Title: Trim47 (E3 ubiquitin-protein ligase TRIM47) in Rattus norvegicus

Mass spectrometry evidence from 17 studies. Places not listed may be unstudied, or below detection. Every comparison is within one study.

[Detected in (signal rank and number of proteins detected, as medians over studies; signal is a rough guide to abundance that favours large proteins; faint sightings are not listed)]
  Sertoli cells — #19 of 4400 (1 study)
  spermatids — #310 of 4200 (1 study)
  spermatocytes — #1000 of 4300 (1 study)
  cardiac fibroblasts — #970 of 2800 (1 study)
  cardiomyocytes — #1300 of 4000 (3 studies, 1300 to 1800)
  RCS cells — #1500 of 3400 (1 study)
  liver — #2200 of 5200 (2 studies, 760 to 3700)
  NR8383 cells — #3000 of 6000 (1 study)
  cultured neuronal cells — #3400 of 6300 (1 study)
  heart — #3600 of 6500 (2 studies, 3600 to 3700)
  submandibular gland — #3200 of 4700 (1 study)
  bone marrow mesenchymal stromal cells — #4000 of 7300 (1 study)
  primitive heart tube — #4300 of 7100 (1 study)
  left atrium — #3900 of 5600 (1 study)
  neurointermediate lobe of pituitary — #5300 of 7800 (1 study)

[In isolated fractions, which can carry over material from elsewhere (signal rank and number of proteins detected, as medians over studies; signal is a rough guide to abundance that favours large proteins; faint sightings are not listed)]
  cultured neuronal cells, culture medium — #780 of 2900 (1 study)

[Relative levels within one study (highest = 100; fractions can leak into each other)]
  angiotumoroids 100, tumor cell spheroids 80, microvascular fragment spheroids 38

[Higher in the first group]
  angiotumoroid (tumor cells plus microvascular fragments) vs microvascular fragment spheroid [angiotumoroids of primary rat breast tumor cells co-cultured with adipose-derived microvascular fragments in low-attachment culture vs spheroids of rat adipose-derived microvascular fragments grown in low-attachment culture]: 2.6-fold (n=4)
  NHE6 knockout vs wild type [hippocampus of 8.5-month-old male rats]: 1.4-fold (n=7)

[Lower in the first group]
  iE-DAP with CDX vs iE-DAP alone [rat alveolar macrophage NR8383 cells]: 1.6-fold (n=4)
  Torin1 vs untreated, wild type [rat RCS chondrosarcoma cells]: 1.7-fold (n=4)

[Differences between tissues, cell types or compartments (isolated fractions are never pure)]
  cardiac fibroblasts vs cardiomyocytes [Rattus norvegicus]: 1.6-fold higher (n=3)